# Valyl-proline

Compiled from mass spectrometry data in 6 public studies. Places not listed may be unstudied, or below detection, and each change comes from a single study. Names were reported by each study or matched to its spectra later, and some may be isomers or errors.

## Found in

cultured cells (Eggerthella lenta) — 1 study
fruit (Eriobotrya japonica) — 1 study
cultured cells (Fusobacterium nucleatum) — 1 study
feces (Homo sapiens) — 1 study
intestinal lumen (Homo sapiens) — 1 study
stool (Homo sapiens) — 1 study
urine (Homo sapiens) — 1 study
cultured cells (Veillonella parvula) — 1 study
feces (microbial community with Homo sapiens) — 1 study

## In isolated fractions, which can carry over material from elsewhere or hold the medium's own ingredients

cultured cells, culture medium (Veillonella parvula) — 1 study

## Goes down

48 h vs 6 h of growth in BHI-R medium [anaerobic liquid cultures of Eggerthella lenta (cells and medium)]: 1.6× (n=3)
48 h vs 6 h of growth in CHG-R medium [anaerobic liquid cultures of Eggerthella lenta (cells and medium)]: 1.7× (n=3)